## Mitochondrial lipids of RAW 264.7 mouse macrophages after Kdo2-lipid A versus vehicle

RAW 264.7 mouse macrophage-like cells were stimulated for 24 h with Kdo2-lipid A (KLA), a Toll-like receptor 4 agonist derived from bacterial lipopolysaccharide, or given vehicle. Mitochondria were isolated by density fractionation and their lipids were quantified, including cardiolipins, sterols and coenzyme Q.

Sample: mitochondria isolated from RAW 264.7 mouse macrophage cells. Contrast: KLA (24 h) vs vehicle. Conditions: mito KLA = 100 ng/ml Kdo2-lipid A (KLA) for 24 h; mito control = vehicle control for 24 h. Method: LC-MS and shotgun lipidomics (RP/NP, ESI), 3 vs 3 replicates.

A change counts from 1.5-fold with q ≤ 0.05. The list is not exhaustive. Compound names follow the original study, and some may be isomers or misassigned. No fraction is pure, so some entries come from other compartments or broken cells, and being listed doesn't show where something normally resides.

Of 207 compounds compared, 1 was higher and none lower in “mito KLA” than in “mito control”.

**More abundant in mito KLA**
metabolite,fold
Lanosterol,35-fold

Lanosterol, an early intermediate of cholesterol synthesis made in the endoplasmic reticulum, rises sharply in this fraction. Its presence in mitochondria may partly reflect membranes carried over from neighbouring compartments during fractionation.